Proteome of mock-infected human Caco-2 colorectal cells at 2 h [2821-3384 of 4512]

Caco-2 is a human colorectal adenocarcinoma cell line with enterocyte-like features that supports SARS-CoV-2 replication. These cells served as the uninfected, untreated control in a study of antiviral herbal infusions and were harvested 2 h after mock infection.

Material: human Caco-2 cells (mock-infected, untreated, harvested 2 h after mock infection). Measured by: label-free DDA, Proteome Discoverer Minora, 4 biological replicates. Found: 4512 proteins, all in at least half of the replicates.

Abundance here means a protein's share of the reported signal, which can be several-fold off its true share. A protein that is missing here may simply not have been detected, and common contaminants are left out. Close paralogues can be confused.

| Rank | Gene | Share (ppm) |
| --- | --- | --- |
| 2821 | ASMTL | 20 |
| 2822 | BPHL | 20 |
| 2823 | SMARCC1 | 20 |
| 2824 | PPP1R14B | 20 |
| 2825 | OPLAH | 20 |
| 2826 | NT5C | 20 |
| 2827 | C19orf53 | 20 |
| 2828 | NCEH1 | 20 |
| 2829 | DCK | 20 |
| 2830 | HINT3 | 20 |
| 2831 | HLTF | 20 |
| 2832 | PPIE | 20 |
| 2833 | STX17 | 20 |
| 2834 | RAP2B | 20 |
| 2835 | RAB13 | 20 |
| 2836 | TUBB6 | 20 |
| 2837 | NDUFS4 | 20 |
| 2838 | CTSV | 20 |
| 2839 | BCL2L13 | 20 |
| 2840 | FTO | 20 |
| 2841 | FAM210A | 20 |
| 2842 | PXMP4 | 20 |
| 2843 | LLPH | 20 |
| 2844 | UNC119B | 20 |
| 2845 | LZIC | 20 |
| 2846 | CRIP1 | 20 |
| 2847 | ASCC1 | 20 |
| 2848 | RBFOX2 | 20 |
| 2849 | SDF2 | 20 |
| 2850 | UBL5 | 20 |
| 2851 | SORBS3 | 20 |
| 2852 | LARP7 | 20 |
| 2853 | TPMT | 20 |
| 2854 | SPCS1 | 20 |
| 2855 | KNTC1 | 20 |
| 2856 | QSOX2 | 19 |
| 2857 | RPRD2 | 19 |
| 2858 | NCAPD3 | 19 |
| 2859 | BNIP1 | 19 |
| 2860 | PKP4 | 19 |
| 2861 | SUOX | 19 |
| 2862 | RBBP9 | 19 |
| 2863 | SOAT1 | 19 |
| 2864 | VMA12 | 19 |
| 2865 | LRRC40 | 19 |
| 2866 | TP53I3 | 19 |
| 2867 | OTULIN | 19 |
| 2868 | UTP3 | 19 |
| 2869 | NDC80 | 19 |
| 2870 | S100A13 | 19 |
| 2871 | CCNK | 19 |
| 2872 | PCLAF | 19 |
| 2873 | IPO8 | 19 |
| 2874 | RBM12B | 19 |
| 2875 | RPAP1 | 19 |
| 2876 | KIF23 | 19 |
| 2877 | CD151 | 19 |
| 2878 | SDF4 | 19 |
| 2879 | ARL15 | 19 |
| 2880 | WAPL | 19 |
| 2881 | PRTFDC1 | 19 |
| 2882 | NDUFB3 | 19 |
| 2883 | MRPS14 | 19 |
| 2884 | GRK2 | 19 |
| 2885 | SMARCD1 | 19 |
| 2886 | TDP2 | 19 |
| 2887 | GINS3 | 19 |
| 2888 | PARL | 19 |
| 2889 | MRPL57 | 19 |
| 2890 | CHAMP1 | 19 |
| 2891 | PPM1A | 19 |
| 2892 | TSSC4 | 19 |
| 2893 | MAGI1 | 19 |
| 2894 | ATP6V1D | 19 |
| 2895 | TIMM8A | 19 |
| 2896 | APOD | 19 |
| 2897 | POLR2L | 19 |
| 2898 | TRMT61A | 19 |
| 2899 | ARL2 | 19 |
| 2900 | MICOS13 | 18 |
| 2901 | COQ9 | 18 |
| 2902 | VTI1B | 18 |
| 2903 | PLEKHA5 | 18 |
| 2904 | PPFIBP2 | 18 |
| 2905 | SH3GLB1 | 18 |
| 2906 | EPHX2 | 18 |
| 2907 | GTF3C3 | 18 |
| 2908 | AKAP8L | 18 |
| 2909 | RAPH1 | 18 |
| 2910 | DCAF7 | 18 |
| 2911 | BRD3 | 18 |
| 2912 | STK4 | 18 |
| 2913 | HSD17B7 | 18 |
| 2914 | HPGD | 18 |
| 2915 | YIPF4 | 18 |
| 2916 | PLD3 | 18 |
| 2917 | EXOC7 | 18 |
| 2918 | LSM1 | 18 |
| 2919 | UQCR10 | 18 |
| 2920 | STX6 | 18 |
| 2921 | VPS16 | 18 |
| 2922 | LGALSL | 18 |
| 2923 | TXN2 | 18 |
| 2924 | ARHGEF18 | 18 |
| 2925 | DUSP9 | 18 |
| 2926 | ELOVL5 | 18 |
| 2927 | PPP3CA | 18 |
| 2928 | CRABP2 | 18 |
| 2929 | THOC5 | 18 |
| 2930 | TP53RK | 18 |
| 2931 | ZC3H11A | 18 |
| 2932 | PTPN6 | 18 |
| 2933 | CHD1L | 18 |
| 2934 | MTIF2 | 18 |
| 2935 | PRSS8 | 18 |
| 2936 | ST14 | 18 |
| 2937 | CSTF2T | 18 |
| 2938 | GNL3L | 18 |
| 2939 | PDLIM7 | 18 |
| 2940 | GOLIM4 | 18 |
| 2941 | INCENP | 18 |
| 2942 | CEP43 | 18 |
| 2943 | USP22 | 18 |
| 2944 | VMP1 | 18 |
| 2945 | GLYR1 | 18 |
| 2946 | RBP2 | 18 |
| 2947 | SEL1L | 18 |
| 2948 | UBA5 | 18 |
| 2949 | ATXN2 | 18 |
| 2950 | ASAH1 | 18 |
| 2951 | RBM15 | 17 |
| 2952 | TMEM165 | 17 |
| 2953 | TIMM29 | 17 |
| 2954 | ZGPAT | 17 |
| 2955 | GSTT2B | 17 |
| 2956 | STAG2 | 17 |
| 2957 | TARS2 | 17 |
| 2958 | SIPA1L1 | 17 |
| 2959 | ODR4 | 17 |
| 2960 | EPN2 | 17 |
| 2961 | ATPAF1 | 17 |
| 2962 | ACYP1 | 17 |
| 2963 | SSU72 | 17 |
| 2964 | HMGN1 | 17 |
| 2965 | RAB22A | 17 |
| 2966 | CHP1 | 17 |
| 2967 | OGDHL | 17 |
| 2968 | SUPT4H1 | 17 |
| 2969 | AMACR | 17 |
| 2970 | RIOX1 | 17 |
| 2971 | MYL9 | 17 |
| 2972 | TACC2 | 17 |
| 2973 | SNAP29 | 17 |
| 2974 | CDC16 | 17 |
| 2975 | DHRS2 | 17 |
| 2976 | HYPK | 17 |
| 2977 | EXOC2 | 17 |
| 2978 | TLE3 | 17 |
| 2979 | NDUFA4 | 17 |
| 2980 | PROCR | 17 |
| 2981 | HERC4 | 17 |
| 2982 | STX5 | 17 |
| 2983 | SMARCD2 | 17 |
| 2984 | RPF1 | 17 |
| 2985 | RETREG3 | 17 |
| 2986 | EPS8L1 | 17 |
| 2987 | ARPP19 | 17 |
| 2988 | HSD17B8 | 17 |
| 2989 | MAN1B1 | 17 |
| 2990 | MT-CO1 | 17 |
| 2991 | UXS1 | 17 |
| 2992 | PARVA | 17 |
| 2993 | BACC1 | 17 |
| 2994 | CLIP1 | 17 |
| 2995 | EML2 | 17 |
| 2996 | CHMP4A | 17 |
| 2997 | NOL4L | 17 |
| 2998 | SFXN4 | 17 |
| 2999 | CCDC43 | 17 |
| 3000 | EEFSEC | 16 |
| 3001 | WDR11 | 16 |
| 3002 | MTPAP | 16 |
| 3003 | TMA16 | 16 |
| 3004 | PITHD1 | 16 |
| 3005 | PLBD2 | 16 |
| 3006 | PSME3IP1 | 16 |
| 3007 | ABCC2 | 16 |
| 3008 | POGZ | 16 |
| 3009 | SCARB1 | 16 |
| 3010 | CTSH | 16 |
| 3011 | ERMP1 | 16 |
| 3012 | ANAPC2 | 16 |
| 3013 | MRPL18 | 16 |
| 3014 | SMN1 | 16 |
| 3015 | BCR | 16 |
| 3016 | PATL1 | 16 |
| 3017 | UBQLN4 | 16 |
| 3018 | TFB1M | 16 |
| 3019 | EIPR1 | 16 |
| 3020 | DIDO1 | 16 |
| 3021 | GET4 | 16 |
| 3022 | NCBP3 | 16 |
| 3023 | GYG1 | 16 |
| 3024 | ANLN | 16 |
| 3025 | STRN4 | 16 |
| 3026 | URB1 | 16 |
| 3027 | SC5D | 16 |
| 3028 | ZCCHC8 | 16 |
| 3029 | HSPG2 | 16 |
| 3030 | ISG15 | 16 |
| 3031 | KDM2A | 16 |
| 3032 | MEAK7 | 16 |
| 3033 | OSGEP | 16 |
| 3034 | APOOL | 16 |
| 3035 | TAF6 | 16 |
| 3036 | PCBD2 | 16 |
| 3037 | PARN | 16 |
| 3038 | COMMD8 | 16 |
| 3039 | RABEPK | 16 |
| 3040 | ATOX1 | 16 |
| 3041 | PVR | 16 |
| 3042 | ITGAV | 16 |
| 3043 | CHCHD4 | 16 |
| 3044 | AARS2 | 16 |
| 3045 | NFYC | 15 |
| 3046 | NRCAM | 15 |
| 3047 | TBC1D15 | 15 |
| 3048 | DHX16 | 15 |
| 3049 | EXOC5 | 15 |
| 3050 | POLE4 | 15 |
| 3051 | DTD1 | 15 |
| 3052 | NDUFB7 | 15 |
| 3053 | UBE2H | 15 |
| 3054 | TTI1 | 15 |
| 3055 | TMEM45B | 15 |
| 3056 | TMEM126A | 15 |
| 3057 | PTRH1 | 15 |
| 3058 | ERG28 | 15 |
| 3059 | CDCA5 | 15 |
| 3060 | PIK3R4 | 15 |
| 3061 | MTA3 | 15 |
| 3062 | ERCC6L | 15 |
| 3063 | DDX31 | 15 |
| 3064 | UBE2R2 | 15 |
| 3065 | METTL3 | 15 |
| 3066 | CIT | 15 |
| 3067 | UFSP2 | 15 |
| 3068 | OSBPL9 | 15 |
| 3069 | BCL9L | 15 |
| 3070 | WDR4 | 15 |
| 3071 | SSH3 | 15 |
| 3072 | VPS72 | 15 |
| 3073 | BCAT1 | 15 |
| 3074 | ATP6AP2 | 15 |
| 3075 | AURKB | 15 |
| 3076 | RSL24D1 | 15 |
| 3077 | ZFP36L2 | 15 |
| 3078 | B4GALT4 | 15 |
| 3079 | RTCA | 15 |
| 3080 | EFL1 | 15 |
| 3081 | C9orf78 | 15 |
| 3082 | PAXX | 15 |
| 3083 | ARID2 | 15 |
| 3084 | RBBP5 | 15 |
| 3085 | COPG2 | 15 |
| 3086 | PRR15L | 15 |
| 3087 | ECSIT | 15 |
| 3088 | MPC2 | 15 |
| 3089 | ARHGEF7 | 15 |
| 3090 | COG4 | 15 |
| 3091 | PRPF38A | 15 |
| 3092 | CEP290 | 15 |
| 3093 | TIMM8B | 15 |
| 3094 | PCM1 | 15 |
| 3095 | PPP1R8 | 15 |
| 3096 | MRPL54 | 15 |
| 3097 | WDR73 | 15 |
| 3098 | NOP10 | 15 |
| 3099 | MMGT1 | 15 |
| 3100 | NOSIP | 15 |
| 3101 | WNK1 | 14 |
| 3102 | XYLB | 14 |
| 3103 | NDUFA3 | 14 |
| 3104 | MAP2K4 | 14 |
| 3105 | CDK12 | 14 |
| 3106 | MAGT1 | 14 |
| 3107 | TMEM106B | 14 |
| 3108 | TRAPPC4 | 14 |
| 3109 | TMEM38B | 14 |
| 3110 | HACD2 | 14 |
| 3111 | TXLNG | 14 |
| 3112 | ATP6AP1 | 14 |
| 3113 | EI24 | 14 |
| 3114 | NEDD4L | 14 |
| 3115 | BCKDHB | 14 |
| 3116 | EPN1 | 14 |
| 3117 | TMEM41A | 14 |
| 3118 | NUDT16L1 | 14 |
| 3119 | MARCHF5 | 14 |
| 3120 | SLC37A4 | 14 |
| 3121 | ARMC6 | 14 |
| 3122 | ISY1 | 14 |
| 3123 | GGCX | 14 |
| 3124 | MPG | 14 |
| 3125 | SEPTIN10 | 14 |
| 3126 | SNF8 | 14 |
| 3127 | TBCE | 14 |
| 3128 | TBCC | 14 |
| 3129 | PIN4 | 14 |
| 3130 | ARHGAP35 | 14 |
| 3131 | SLC30A7 | 14 |
| 3132 | HACL1 | 14 |
| 3133 | STX4 | 14 |
| 3134 | WASHC5 | 14 |
| 3135 | IKBIP | 14 |
| 3136 | PNKP | 14 |
| 3137 | FRG1 | 14 |
| 3138 | ELMOD2 | 14 |
| 3139 | LMCD1 | 14 |
| 3140 | GAB1 | 14 |
| 3141 | VWA8 | 14 |
| 3142 | USP11 | 14 |
| 3143 | CLP1 | 14 |
| 3144 | DHX37 | 14 |
| 3145 | EXOC6B | 14 |
| 3146 | ACOT8 | 14 |
| 3147 | DNAJC19 | 14 |
| 3148 | IER3IP1 | 14 |
| 3149 | USP28 | 14 |
| 3150 | CTCF | 14 |
| 3151 | SRR | 14 |
| 3152 | HTT | 14 |
| 3153 | CDS2 | 14 |
| 3154 | OSBPL2 | 14 |
| 3155 | TMEM167A | 14 |
| 3156 | SLBP | 14 |
| 3157 | CHRAC1 | 14 |
| 3158 | TRIP12 | 14 |
| 3159 | TTC38 | 14 |
| 3160 | TARBP2 | 14 |
| 3161 | GOPC | 14 |
| 3162 | MTHFS | 14 |
| 3163 | PDCD2L | 13 |
| 3164 | CLCN7 | 13 |
| 3165 | SMG6 | 13 |
| 3166 | SIGMAR1 | 13 |
| 3167 | CDK4 | 13 |
| 3168 | GINS4 | 13 |
| 3169 | ALG2 | 13 |
| 3170 | SNX9 | 13 |
| 3171 | TAX1BP3 | 13 |
| 3172 | CNNM3 | 13 |
| 3173 | UQCC1 | 13 |
| 3174 | CPVL | 13 |
| 3175 | YTHDC2 | 13 |
| 3176 | QRICH1 | 13 |
| 3177 | CRYZL1 | 13 |
| 3178 | BRD2 | 13 |
| 3179 | PRCC | 13 |
| 3180 | PGGT1B | 13 |
| 3181 | COX7A2L | 13 |
| 3182 | TOE1 | 13 |
| 3183 | ITPK1 | 13 |
| 3184 | INTS6 | 13 |
| 3185 | NADSYN1 | 13 |
| 3186 | RAB32 | 13 |
| 3187 | ERC1 | 13 |
| 3188 | LEO1 | 13 |
| 3189 | RNF214 | 13 |
| 3190 | POLD3 | 13 |
| 3191 | STK26 | 13 |
| 3192 | PCF11 | 13 |
| 3193 | FOXP1 | 13 |
| 3194 | ISG20L2 | 13 |
| 3195 | TTC27 | 13 |
| 3196 | RUFY1 | 13 |
| 3197 | RPP25 | 13 |
| 3198 | PPIC | 13 |
| 3199 | YY1 | 13 |
| 3200 | LRWD1 | 13 |
| 3201 | NUDT1 | 13 |
| 3202 | LNPK | 13 |
| 3203 | TPRKB | 13 |
| 3204 | CDCA8 | 13 |
| 3205 | RABGGTB | 13 |
| 3206 | BABAM2 | 13 |
| 3207 | DDX55 | 13 |
| 3208 | MAPK7 | 13 |
| 3209 | MSTO1 | 13 |
| 3210 | IREB2 | 13 |
| 3211 | EGFR | 13 |
| 3212 | VPS36 | 13 |
| 3213 | CAMK2G | 13 |
| 3214 | NOM1 | 13 |
| 3215 | DIMT1 | 13 |
| 3216 | SIRT5 | 13 |
| 3217 | TPD52L1 | 13 |
| 3218 | METTL13 | 12 |
| 3219 | DICER1 | 12 |
| 3220 | SRFBP1 | 12 |
| 3221 | VPS28 | 12 |
| 3222 | COG2 | 12 |
| 3223 | UTRN | 12 |
| 3224 | SDHD | 12 |
| 3225 | GFUS | 12 |
| 3226 | CMSS1 | 12 |
| 3227 | KLC4 | 12 |
| 3228 | AGR3 | 12 |
| 3229 | GFER | 12 |
| 3230 | DERL1 | 12 |
| 3231 | SDC4 | 12 |
| 3232 | FIBP | 12 |
| 3233 | SYS1 | 12 |
| 3234 | DHX38 | 12 |
| 3235 | AKAP8 | 12 |
| 3236 | MAPK9 | 12 |
| 3237 | CUSTOS | 12 |
| 3238 | PURB | 12 |
| 3239 | TUBGCP3 | 12 |
| 3240 | MIEF1 | 12 |
| 3241 | ZMYM3 | 12 |
| 3242 | HAAO | 12 |
| 3243 | DDX51 | 12 |
| 3244 | ECD | 12 |
| 3245 | NAA20 | 12 |
| 3246 | PELO | 12 |
| 3247 | VPS52 | 12 |
| 3248 | EIF4EBP1 | 12 |
| 3249 | TOM1L2 | 12 |
| 3250 | CCNA2 | 12 |
| 3251 | RNF126 | 12 |
| 3252 | POLR2J | 12 |
| 3253 | ZMAT2 | 12 |
| 3254 | SLC5A6 | 12 |
| 3255 | COA7 | 12 |
| 3256 | THOC7 | 12 |
| 3257 | NES | 12 |
| 3258 | MEPCE | 12 |
| 3259 | TERF2IP | 12 |
| 3260 | PDF | 12 |
| 3261 | VPS51 | 12 |
| 3262 | TAB1 | 12 |
| 3263 | SLC7A1 | 12 |
| 3264 | HEATR3 | 12 |
| 3265 | EPB41 | 12 |
| 3266 | MRFAP1 | 12 |
| 3267 | HARS2 | 12 |
| 3268 | ARID3B | 12 |
| 3269 | PIP5K1A | 12 |
| 3270 | PDPR | 12 |
| 3271 | DPF2 | 12 |
| 3272 | NT5C3A | 12 |
| 3273 | ESRP1 | 12 |
| 3274 | VPS45 | 12 |
| 3275 | LETMD1 | 12 |
| 3276 | PTPMT1 | 12 |
| 3277 | TBC1D23 | 12 |
| 3278 | HNF1A | 12 |
| 3279 | RAB5A | 12 |
| 3280 | RP2 | 12 |
| 3281 | ADO | 12 |
| 3282 | MARK2 | 12 |
| 3283 | BUD13 | 12 |
| 3284 | RWDD1 | 11 |
| 3285 | ANKRD17 | 11 |
| 3286 | SRXN1 | 11 |
| 3287 | CNOT2 | 11 |
| 3288 | IMPA2 | 11 |
| 3289 | GPATCH4 | 11 |
| 3290 | COA6 | 11 |
| 3291 | MNAT1 | 11 |
| 3292 | GM2A | 11 |
| 3293 | THG1L | 11 |
| 3294 | UTP11 | 11 |
| 3295 | RBM33 | 11 |
| 3296 | ASCC2 | 11 |
| 3297 | GATC | 11 |
| 3298 | HAX1 | 11 |
| 3299 | FAM3C | 11 |
| 3300 | MTARC1 | 11 |
| 3301 | GATA6 | 11 |
| 3302 | MIA2 | 11 |
| 3303 | HAGH | 11 |
| 3304 | CALCOCO2 | 11 |
| 3305 | CCDC9 | 11 |
| 3306 | SPC25 | 11 |
| 3307 | USH1C | 11 |
| 3308 | LRP1 | 11 |
| 3309 | DPM3 | 11 |
| 3310 | ZC3H4 | 11 |
| 3311 | SREK1 | 11 |
| 3312 | CNOT7 | 11 |
| 3313 | AAGAB | 11 |
| 3314 | UBE2Q1 | 11 |
| 3315 | TMEM177 | 11 |
| 3316 | FADD | 11 |
| 3317 | ARHGEF2 | 11 |
| 3318 | WASHC2A | 11 |
| 3319 | CKS2 | 11 |
| 3320 | TENM3 | 11 |
| 3321 | DNAJC25 | 11 |
| 3322 | CA13 | 11 |
| 3323 | SPATS2 | 11 |
| 3324 | UTP25 | 11 |
| 3325 | HSD3B1 | 11 |
| 3326 | SFSWAP | 11 |
| 3327 | ARHGAP17 | 11 |
| 3328 | ATPAF2 | 11 |
| 3329 | AIF1L | 11 |
| 3330 | SLC44A2 | 11 |
| 3331 | NLRC5 | 11 |
| 3332 | ITGB5 | 11 |
| 3333 | GTF2B | 11 |
| 3334 | RBKS | 11 |
| 3335 | VIRMA | 11 |
| 3336 | BROX | 11 |
| 3337 | TMEM120A | 11 |
| 3338 | GTF2E2 | 10 |
| 3339 | TMEM30A | 10 |
| 3340 | FAM83D | 10 |
| 3341 | RAMAC | 10 |
| 3342 | INTS1 | 10 |
| 3343 | KIF3B | 10 |
| 3344 | UBQLN2 | 10 |
| 3345 | TIMM17B | 10 |
| 3346 | WASH2P | 10 |
| 3347 | SMAD4 | 10 |
| 3348 | NARS2 | 10 |
| 3349 | CCNT1 | 10 |
| 3350 | DDX19A | 10 |
| 3351 | GTF2E1 | 10 |
| 3352 | MED17 | 10 |
| 3353 | ACTR10 | 10 |
| 3354 | NDC1 | 10 |
| 3355 | NUDT8 | 10 |
| 3356 | ANKZF1 | 10 |
| 3357 | DVL2 | 10 |
| 3358 | FBLN1 | 10 |
| 3359 | PHF3 | 10 |
| 3360 | STAT6 | 10 |
| 3361 | KNSTRN | 10 |
| 3362 | GPN1 | 10 |
| 3363 | RAP1GDS1 | 10 |
| 3364 | FAM91A1 | 10 |
| 3365 | TMEM87A | 10 |
| 3366 | TMEM263 | 10 |
| 3367 | CHST13 | 10 |
| 3368 | TTN | 10 |
| 3369 | PDXP | 10 |
| 3370 | MPHOSPH8 | 9.9 |
| 3371 | MGAT2 | 9.9 |
| 3372 | MRPL34 | 9.9 |
| 3373 | QTRT2 | 9.9 |
| 3374 | ASPSCR1 | 9.9 |
| 3375 | RABGGTA | 9.9 |
| 3376 | POLE | 9.9 |
| 3377 | SQLE | 9.9 |
| 3378 | MRPL33 | 9.9 |
| 3379 | UBAC2 | 9.8 |
| 3380 | TTI2 | 9.8 |
| 3381 | MARS2 | 9.8 |
| 3382 | URI1 | 9.8 |
| 3383 | SH3BP1 | 9.8 |
| 3384 | AP1G2 | 9.8 |